**Secreted proteins in serum-free conditioned medium from untreated human fibroblasts (1 to 432 of 1728)**

Untreated human fibroblasts were kept in serum-free medium, and the conditioned medium was concentrated and analysed by label-free proteomics. These cells served as the baseline for a study of how the Salmonella typhoid toxin, which damages host DNA, drives cellular senescence and a senescence-associated secretome.

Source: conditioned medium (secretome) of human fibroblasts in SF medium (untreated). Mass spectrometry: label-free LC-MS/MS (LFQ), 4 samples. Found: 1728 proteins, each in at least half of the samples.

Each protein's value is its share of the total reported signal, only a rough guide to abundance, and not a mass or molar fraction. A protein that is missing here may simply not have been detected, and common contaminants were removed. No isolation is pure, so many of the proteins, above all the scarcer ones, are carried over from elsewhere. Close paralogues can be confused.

Gene	Protein	Amount (ppm)
SPARC	SPARC	54000
ENO1	Alpha-enolase	28000
HSPA8	Heat shock cognate 71 kDa protein	21000
GAPDH	Glyceraldehyde-3-phosphate dehydrogenase	18000
ACTN4	Alpha-actinin-4	15000
SERPINE1	Plasminogen activator inhibitor 1	14000
PTX3	Pentraxin-related protein PTX3	14000
PPIA	Peptidyl-prolyl cis-trans isomerase A	13000
PKM	Pyruvate kinase PKM	13000
THBS1	Thrombospondin-1	12000
PLAU	Urokinase-type plasminogen activator	12000
VIM	Vimentin	12000
LGALS3BP	Galectin-3-binding protein	12000
ACTG1	Actin, cytoplasmic 2	11000
ALDOA	Fructose-bisphosphate aldolase A	10000
NRP1	Neuropilin-1	9300
TPI1	Triosephosphate isomerase	9200
PGK1	Phosphoglycerate kinase 1	9000
EEF2	Elongation factor 2	8900
LDHA	L-lactate dehydrogenase A chain	8300
LDHB	L-lactate dehydrogenase B chain	8200
TKT	Transketolase	8100
QSOX1	Sulfhydryl oxidase 1	7900
STC1	Stanniocalcin-1	7800
CD44	CD44 antigen	7600
PFN1	Profilin-1	7600
AGRN	Agrin	7200
FN1	Fibronectin	7100
FLNA	Filamin A	7100
COL6A1	Collagen alpha-1(VI) chain	7000
LGALS1	Galectin-1	6700
YWHAE	14-3-3 protein epsilon	6600
IGFBP7	Insulin-like growth factor-binding protein 7	6300
TNFRSF10B	Tumor necrosis factor receptor superfamily member 10B	6200
PRDX1	Peroxiredoxin-1	5900
TIMP1	Metalloproteinase inhibitor 1	5700
LAMC1	Laminin subunit gamma-1	5600
ACTN1	Alpha-actinin-1	5500
EFEMP1	EGF-containing fibulin-like extracellular matrix protein 1	5500
COL6A3	Collagen alpha-3(VI) chain	5400
NME2	Nucleoside diphosphate kinase B	5300
CST3	Cystatin-C	5200
CFL1	Cofilin-1	5100
SRGN	Serglycin	4900
CLSTN1	Calsyntenin-1	4900
SEMA7A	Semaphorin-7A	4800
EIF4A1	Eukaryotic initiation factor 4A-I	4800
CALU	Calumenin	4700
TUBA1B	Tubulin alpha-1B chain	4600
FLNB	Filamin-B	4500
VCL	Vinculin	4300
TFRC	Transferrin receptor protein 1	4200
TNC	Tenascin	4100
CDH2	Cadherin-2	4100
CLEC11A	C-type lectin domain family 11 member A	4000
WDR1	WD repeat-containing protein 1	3900
SDF4	45 kDa calcium-binding protein	3900
TPM3	Tropomyosin alpha-3 chain	3800
LTBP1	Latent-transforming growth factor beta-binding protein 1	3800
GPI	Glucose-6-phosphate isomerase	3800
MMP1	Interstitial collagenase	3700
FASN	Fatty acid synthase	3700
LOXL2	Lysyl oxidase homolog 2	3600
CCN2	CCN family member 2	3500
AXL	Tyrosine-protein kinase receptor UFO	3500
PSAT1	Phosphoserine aminotransferase	3300
MMP9	Matrix metalloproteinase-9	3300
CRIM1	Cysteine-rich motor neuron 1 protein	3200
NUCB1	Nucleobindin-1	3200
CLIC1	Chloride intracellular channel protein 1	3200
CLTC	Clathrin heavy chain 1	3000
YWHAZ	14-3-3 protein zeta/delta	3000
EEF1A1/EEF1A1P5	Elongation factor 1-alpha 1	2900
ALCAM	CD166 antigen	2900
PLAUR	Urokinase plasminogen activator surface receptor	2900
SOD1	Superoxide dismutase [Cu-Zn]	2900
HSP90AB1	Heat shock protein HSP 90-beta	2900
TXN	Thioredoxin	2800
PLEC	Plectin	2800
EIF5A/EIF5AL1	Eukaryotic translation initiation factor 5A-1	2800
MMP2	72 kDa type IV collagenase	2700
LAMC2	Laminin subunit gamma-2	2700
PGD	6-phosphogluconate dehydrogenase, decarboxylating	2700
PRNP	Major prion protein	2600
PGAM1	Phosphoglycerate mutase 1	2600
PLOD3	Multifunctional procollagen lysine hydroxylase and glycosyltransferase LH3	2600
TUBB4B	Tubulin beta-4B chain	2600
ACTA1/ACTC1/ACTG2/…	Actin, alpha skeletal muscle	2600
TALDO1	Transaldolase	2600
PLS3	Plastin-3	2400
GSTP1	Glutathione S-transferase P	2400
PDIA3	Protein disulfide-isomerase A3	2300
MSN	Moesin	2300
PPIB	Peptidyl-prolyl cis-trans isomerase B	2300
MYH9	Myosin-9	2300
GDI2	Rab GDP dissociation inhibitor beta	2300
AMIGO2	Amphoterin-induced protein 2	2300
HSPA4	Heat shock 70 kDa protein 4	2200
FSCN1	Fascin	2200
NAMPT	Nicotinamide phosphoribosyltransferase	2200
AHCY	Adenosylhomocysteinase	2200
B2M	Beta-2-microglobulin	2200
MDH1	Malate dehydrogenase, cytoplasmic	2200
CD109	CD109 antigen	2100
UBA1	Ubiquitin-like modifier-activating enzyme 1	2100
TXNRD1	Thioredoxin reductase 1, cytoplasmic	2100
APP	Amyloid-beta precursor protein	2100
LAMB1	Laminin subunit beta-1	2100
PTPRK	Receptor-type tyrosine-protein phosphatase kappa	2000
ANPEP	Aminopeptidase N	2000
PNP	Purine nucleoside phosphorylase	2000
LCP1	Plastin-2	1900
LAMA5	Laminin subunit alpha-5	1900
ARHGDIA	Rho GDP-dissociation inhibitor 1	1900
HSPA5	Endoplasmic reticulum chaperone BiP	1900
LIF	Leukemia inhibitory factor	1800
IGF2R	Cation-independent mannose-6-phosphate receptor	1800
CLU	Clusterin	1800
PLAT	Tissue-type plasminogen activator	1800
GSTO1	Glutathione S-transferase omega-1	1800
ITGB1	Integrin beta-1	1700
SERPINE2	Glia-derived nexin	1700
RACK1	Small ribosomal subunit protein RACK1	1700
FSTL1	Follistatin-related protein 1	1700
FUCA2	Plasma alpha-L-fucosidase	1600
VCP	Transitional endoplasmic reticulum ATPase	1600
GPC1	Glypican-1	1600
LAMA4	Laminin subunit alpha-4	1600
LAMB3	Laminin subunit beta-3	1600
COL4A2	Collagen alpha-2(IV) chain	1600
ACLY	ATP-citrate synthase	1600
HSPA1A/HSPA1B	Heat shock 70 kDa protein 1A	1500
LMNA	Prelamin-A/C	1500
FKBP1A	Peptidyl-prolyl cis-trans isomerase FKBP1A	1500
TIMP2	Metalloproteinase inhibitor 2	1500
AHNAK	Neuroblast differentiation-associated protein AHNAK	1500
NPEPPS	Puromycin-sensitive aminopeptidase	1500
PEBP1	Phosphatidylethanolamine-binding protein 1	1400
THBS2	Thrombospondin-2	1400
STC2	Stanniocalcin-2	1400
HSP90AA1	Heat shock protein HSP 90-alpha	1400
PSAP	Prosaposin	1400
PVR	Poliovirus receptor	1400
GOLM1	Golgi membrane protein 1	1400
PRDX6	Peroxiredoxin-6	1400
SLC3A2	Amino acid transporter heavy chain SLC3A2	1400
TMSB10	Thymosin beta-10	1400
SDC1	Syndecan-1	1300
GLO1	Lactoylglutathione lyase	1300
NID1	Nidogen-1	1300
TLN1	Talin-1	1300
PA2G4	Proliferation-associated protein 2G4	1300
GGH	Gamma-glutamyl hydrolase	1300
MDH2	Malate dehydrogenase, mitochondrial	1200
MYDGF	Myeloid-derived growth factor	1200
GOT1	Aspartate aminotransferase, cytoplasmic	1200
HSPH1	Heat shock protein 105 kDa	1200
ATIC	Bifunctional purine biosynthesis protein ATIC	1200
IQGAP1	Ras GTPase-activating-like protein IQGAP1	1200
PYGB	Glycogen phosphorylase, brain form	1200
DBI	Acyl-CoA-binding protein	1200
SPOCK1	Testican-1	1200
FBN1	Fibrillin-1	1100
KPNB1	Importin subunit beta-1	1100
EEF1G	Elongation factor 1-gamma	1100
CCT8	T-complex protein 1 subunit theta	1100
DDX39B	Spliceosome RNA helicase DDX39B	1100
TAGLN2	Transgelin-2	1100
ADH5	Alcohol dehydrogenase class-3	1000
CSE1L	Exportin-2	1000
FAM3C	Protein FAM3C	1000
DAG1	Dystroglycan 1	1000
HNRNPD	Heterogeneous nuclear ribonucleoprotein D0	1000
ESM1	Endothelial cell-specific molecule 1	1000
AKR1B1	Aldo-keto reductase family 1 member B1	990
PARK7	Parkinson disease protein 7	980
HNRNPA2B1	Heterogeneous nuclear ribonucleoproteins A2/B1	980
PGM2	Phosphopentomutase	980
TUBB	Tubulin beta chain	970
RAN	GTP-binding nuclear protein Ran	960
CSRP1	Cysteine and glycine-rich protein 1	950
YWHAQ	14-3-3 protein theta	950
RPSA	Small ribosomal subunit protein uS2	950
UAP1	UDP-N-acetylhexosamine pyrophosphorylase	940
RPS27A/UBC/UBB	Ubiquitin-ribosomal protein eS31 fusion protein	930
CSTB	Cystatin-B	930
MIF	Macrophage migration inhibitory factor	930
PLOD1	Procollagen-lysine,2-oxoglutarate 5-dioxygenase 1	900
PAPPA	Pappalysin-1	900
LTA4H	Leukotriene A-4 hydrolase	900
SRPX	Sushi repeat-containing protein SRPX	900
LNPEP	Leucyl-cystinyl aminopeptidase	890
ITGBL1	Integrin beta-like protein 1	890
CBR1	Carbonyl reductase [NADPH] 1	880
CAP1	Adenylyl cyclase-associated protein 1	880
HNRNPA1/HNRNPA1L2	Heterogeneous nuclear ribonucleoprotein A1	880
LDLR	Low-density lipoprotein receptor	860
WARS1	Tryptophan--tRNA ligase, cytoplasmic	860
GART	Trifunctional purine biosynthetic protein adenosine-3	860
G6PD	Glucose-6-phosphate 1-dehydrogenase	860
CDH13	Cadherin-13	850
DDB1	DNA damage-binding protein 1	850
GSR	Glutathione reductase, mitochondrial	850
CTSB	Cathepsin B	850
IPO5	Importin-5	830
IL24	Interleukin-24	830
GOT2	Aspartate aminotransferase, mitochondrial	820
PCNA	Proliferating cell nuclear antigen	810
ACTR3	Actin-related protein 3	810
PTPRF	Receptor-type tyrosine-protein phosphatase F	800
NARS1	Asparagine--tRNA ligase, cytoplasmic	800
SERPINB2	Plasminogen activator inhibitor 2	800
COL12A1	Collagen alpha-1(XII) chain	790
NRP2	Neuropilin-2	780
KARS1	Lysine--tRNA ligase	780
GLRX3	Glutaredoxin-3	780
PROCR	Endothelial protein C receptor	780
CYCS	Cytochrome c	760
CALM2	Calmodulin	750
ARHGDIB	Rho GDP-dissociation inhibitor 2	750
CCT3	T-complex protein 1 subunit gamma	750
ECM1	Extracellular matrix protein 1	740
RBBP7	Histone-binding protein RBBP7	740
TRIM28	Transcription intermediary factor 1-beta	730
GDF15	Growth/differentiation factor 15	730
PPA1	Inorganic pyrophosphatase	730
ANXA2/ANXA2P2	Annexin A2	730
RPLP2	Large ribosomal subunit protein P2	720
OLA1	Obg-like ATPase 1	720
RNH1	Ribonuclease inhibitor	720
MET	Hepatocyte growth factor receptor	720
MCAM	Cell surface glycoprotein MUC18	710
SYNCRIP	Heterogeneous nuclear ribonucleoprotein Q	710
ERP44	Endoplasmic reticulum resident protein 44	690
TPM4	Tropomyosin alpha-4 chain	690
CCT5	T-complex protein 1 subunit epsilon	680
DYNC1H1	Cytoplasmic dynein 1 heavy chain 1	680
FBN2	Fibrillin-2	670
CNDP2	Cytosolic non-specific dipeptidase	660
FDPS	Farnesyl pyrophosphate synthase	660
CLIC4	Chloride intracellular channel protein 4	650
CALR	Calreticulin	650
SH3BGRL3	SH3 domain-binding glutamic acid-rich-like protein 3	650
XPO1	Exportin-1	650
MAT2A	S-adenosylmethionine synthase isoform type-2	650
TARS1	Threonine--tRNA ligase 1, cytoplasmic	650
COTL1	Coactosin-like protein	640
PSMD2	26S proteasome non-ATPase regulatory subunit 2	640
EIF2A	Eukaryotic translation initiation factor 2A	640
RCN1	Reticulocalbin-1	640
CANT1	Soluble calcium-activated nucleotidase 1	630
EIF6	Eukaryotic translation initiation factor 6	630
PYGL	Glycogen phosphorylase, liver form	620
ULBP2	UL16-binding protein 2	610
CCT4	T-complex protein 1 subunit delta	610
ACTR2	Actin-related protein 2	610
EXT1	Exostosin-1	600
TPT1	Translationally-controlled tumor protein	600
HEXB	Beta-hexosaminidase subunit beta	600
APLP2	Amyloid beta precursor like protein 2	600
DSG2	Desmoglein-2	600
EXT2	Exostosin-2	600
CCN1	CCN family member 1	600
PXDN	Peroxidasin homolog	600
PCDHGC3	Protocadherin gamma-C3	600
STIP1	Stress-induced-phosphoprotein 1	590
PSMA7	Proteasome subunit alpha type-7	590
ARPC2	Actin-related protein 2/3 complex subunit 2	590
PPP2R1A	Serine/threonine-protein phosphatase 2A 65 kDa regulatory subunit A alpha isoform	580
APEX1	DNA repair nuclease/redox regulator APEX1	580
GALNT2	Polypeptide N-acetylgalactosaminyltransferase 2	580
ACAT2	Acetyl-CoA acetyltransferase, cytosolic	570
SPTAN1	Spectrin alpha chain, non-erythrocytic 1	570
GAS6	Growth arrest-specific protein 6	560
P4HB	Protein disulfide-isomerase	560
ESD	S-formylglutathione hydrolase	560
PLXNA1	Plexin-A1	550
TWF2	Twinfilin-2	550
CSF1	Macrophage colony-stimulating factor 1	540
CCT7	T-complex protein 1 subunit eta	540
RPS12	Small ribosomal subunit protein eS12	540
PEPD	Xaa-Pro dipeptidase	540
RANBP1	Ran-specific GTPase-activating protein	540
YWHAB	14-3-3 protein beta/alpha	540
CCT2	T-complex protein 1 subunit beta	530
FKBP4	Peptidyl-prolyl cis-trans isomerase FKBP4	520
SDCBP	Syntenin-1	510
RPL7	Large ribosomal subunit protein uL30	500
SUMF2	Inactive C-alpha-formylglycine-generating enzyme 2	500
PTGFRN	Prostaglandin F2 receptor negative regulator	500
TGFB1	Transforming growth factor beta-1 proprotein	500
TIE1	Tyrosine-protein kinase receptor Tie-1	490
TMEM132A	Transmembrane protein 132A	490
CAPZB	Capping protein (Actin filament) muscle Z-line, beta, isoform CRA_a	490
TBCA	Tubulin-specific chaperone A	490
RPS16	Small ribosomal subunit protein uS9	490
CPA4	Carboxypeptidase A4	490
HPRT1	Hypoxanthine-guanine phosphoribosyltransferase	490
GMPS	GMP synthase [glutamine-hydrolyzing]	490
RUVBL2	RuvB-like 2	490
HLA-A	HLA class I histocompatibility antigen, A alpha chain	480
QARS1	Glutamine--tRNA ligase	480
LMAN2	Vesicular integral-membrane protein VIP36	480
PRKCSH	Glucosidase 2 subunit beta	480
G3BP1	Ras GTPase-activating protein-binding protein 1	480
STRAP	Serine-threonine kinase receptor-associated protein	470
GSS	Glutathione synthetase	470
EZR	Ezrin	470
PABPC1	Polyadenylate-binding protein 1	470
H4C1	Histone H4	470
EPHA2	Ephrin type-A receptor 2	470
PFN2	Profilin-2	470
PTK7	Inactive tyrosine-protein kinase 7	460
PFAS	Phosphoribosylformylglycinamidine synthase	460
RARS1	Arginine--tRNA ligase, cytoplasmic	460
RPS3	Small ribosomal subunit protein uS3	460
MYL6	Myosin light polypeptide 6	460
ITGA2	Integrin alpha-2	460
YBX1	Y-box-binding protein 1	460
CDV3	Protein CDV3 homolog	450
LTBP3	Latent-transforming growth factor beta-binding protein 3	450
CAPZA1	F-actin-capping protein subunit alpha-1	440
TXNL1	Thioredoxin-like protein 1	440
GARS1	Glycine--tRNA ligase	440
CTSD	Cathepsin D	440
FBLN1	Fibulin-1	440
SERPINB8	Serpin B8	440
HARS1	Histidine--tRNA ligase, cytoplasmic	440
BSG	Basigin	440
HSPG2	Basement membrane-specific heparan sulfate proteoglycan core protein	430
UBE2N/UBE2NL	Ubiquitin-conjugating enzyme E2 N	430
PRMT1	Protein arginine N-methyltransferase 1	430
SND1	Staphylococcal nuclease domain-containing protein 1	430
VEGFC	Vascular endothelial growth factor C	430
PDCD6IP	Programmed cell death 6-interacting protein	430
TCP1	T-complex protein 1 subunit alpha	430
IDH1	Isocitrate dehydrogenase [NADP] cytoplasmic	430
CHST11	Carbohydrate sulfotransferase 11	430
PSME1	Proteasome activator complex subunit 1	420
NCL	Nucleolin	420
COL6A2	Collagen alpha-2(VI) chain	420
CCT6A	T-complex protein 1 subunit zeta	420
HNRNPL	Heterogeneous nuclear ribonucleoprotein L	410
ILF2	Interleukin enhancer-binding factor 2	410
PLOD2	Procollagen-lysine,2-oxoglutarate 5-dioxygenase 2	410
EIF4A2	Eukaryotic initiation factor 4A-II	410
DPYSL2	Dihydropyrimidinase-related protein 2	410
ELOB	Elongin-B	410
NUDC	Nuclear migration protein nudC	400
PTBP1	Polypyrimidine tract-binding protein 1	400
SERPINB6	Serpin B6	400
PCBP1	Poly(rC)-binding protein 1	390
CDH11	Cadherin-11	390
HYOU1	Hypoxia up-regulated protein 1	390
SLC39A10	Zinc transporter ZIP10	390
TGM2	Protein-glutamine gamma-glutamyltransferase 2	390
ASNS	Asparagine synthetase [glutamine-hydrolyzing]	390
CD81	CD81 antigen	390
EXTL2	Exostosin-like 2	390
RPL10A	Large ribosomal subunit protein uL1	390
ATRN	Attractin	380
UBE2V1	Ubiquitin-conjugating enzyme E2 variant 1	380
GALNT7	N-acetylgalactosaminyltransferase 7	380
RNPEP	Aminopeptidase B	380
HNRNPK	Heterogeneous nuclear ribonucleoprotein K	380
PRKDC	DNA-dependent protein kinase catalytic subunit	380
SDC4	Syndecan-4	380
APEH	Acylamino-acid-releasing enzyme	380
DPP3	Dipeptidyl peptidase 3	380
DCBLD2	Discoidin, CUB and LCCL domain-containing protein 2	380
ADAM10	Disintegrin and metalloproteinase domain-containing protein 10	380
YWHAG	14-3-3 protein gamma	380
AHSA1	Activator of 90 kDa heat shock protein ATPase homolog 1	380
GANAB	Neutral alpha-glucosidase AB	370
RUVBL1	RuvB-like 1	370
ALDOC	Fructose-bisphosphate aldolase C	370
IGFBP6	Insulin-like growth factor-binding protein 6	370
ARPC4	Actin-related protein 2/3 complex subunit 4	360
IMPDH2	Inosine-5'-monophosphate dehydrogenase 2	360
HSPA13	Heat shock 70 kDa protein 13	360
GNPDA1	Glucosamine-6-phosphate deaminase 1	360
HEXA	Beta-hexosaminidase subunit alpha	360
BLMH	Bleomycin hydrolase	360
YBX3	Y-box-binding protein 3	360
CTSL	Procathepsin L	360
PAICS	Bifunctional phosphoribosylaminoimidazole carboxylase/phosphoribosylaminoimidazole succinocarboxamide synthetase	360
ARPC1B	Actin-related protein 2/3 complex subunit 1B	360
PSMA6	Proteasome subunit alpha type-6	350
CD59	CD59 glycoprotein	350
XRCC6	X-ray repair cross-complementing protein 6	350
ABCE1	ATP-binding cassette sub-family E member 1	350
AKR1A1	Aldo-keto reductase family 1 member A1	350
CMPK1	UMP-CMP kinase	350
UBE2L3	Ubiquitin-conjugating enzyme E2 L3	350
RPL12	Large ribosomal subunit protein uL11	350
CARS1	Cysteine--tRNA ligase, cytoplasmic	350
HSP90B1	Endoplasmin	350
ACOT7	Cytosolic acyl coenzyme A thioester hydrolase	350
ETF1	Eukaryotic peptide chain release factor subunit 1	340
PSMA5	Proteasome subunit alpha type-5	340
FABP5	Fatty acid-binding protein 5	340
AARS1	Alanine--tRNA ligase, cytoplasmic	340
IL6ST	Interleukin-6 receptor subunit beta	340
DDT/DDTL	D-dopachrome decarboxylase	340
PAPPA2	Pappalysin-2	340
RPS20	Small ribosomal subunit protein uS10	340
LASP1	LIM and SH3 domain protein 1	330
MINPP1	Multiple inositol polyphosphate phosphatase 1	330
ERAP1	Endoplasmic reticulum aminopeptidase 1	330
SERPINH1	Serpin H1	330
CAPZA2	F-actin-capping protein subunit alpha-2	330
FKBP3	Peptidyl-prolyl cis-trans isomerase FKBP3	320
CXCL3/CXCL2	C-X-C motif chemokine 3	320
HNRNPC	Heterogeneous nuclear ribonucleoproteins C1/C2	320
VEGFA	Vascular endothelial growth factor A, long form	320
SRPX2	Sushi repeat-containing protein SRPX2	320
QSOX2	Sulfhydryl oxidase 2	310
ISOC1	Isochorismatase domain-containing protein 1	310
THOP1	Thimet oligopeptidase	310
FAT1	Protocadherin Fat 1	310
TXNDC5	Thioredoxin domain-containing protein 5	310
FHL1	Four and a half LIM domains protein 1	310
HMGCS1	Hydroxymethylglutaryl-CoA synthase, cytoplasmic	310
MACF1	Microtubule-actin cross-linking factor 1, isoforms 1/2/3/5	310
ERP29	Endoplasmic reticulum resident protein 29	310
EEF1B2	Elongation factor 1-beta	310
XRCC5	X-ray repair cross-complementing protein 5	310
DDAH1	N(G),N(G)-dimethylarginine dimethylaminohydrolase 1	310
MAT2B	Methionine adenosyltransferase 2 subunit beta	300
ARPC5	Actin-related protein 2/3 complex subunit 5	300
RPS15A	Small ribosomal subunit protein uS8	300
XPOT	Exportin-T	300

SPARC ranks first, and pentraxin-3, thrombospondin-1 and galectin-3-binding protein are also near the top. Glycolytic enzymes such as enolase, GAPDH, pyruvate kinase and aldolase are prominent as well. These cytosolic proteins most likely reached the medium through leakage or release from cells, not through classical secretion.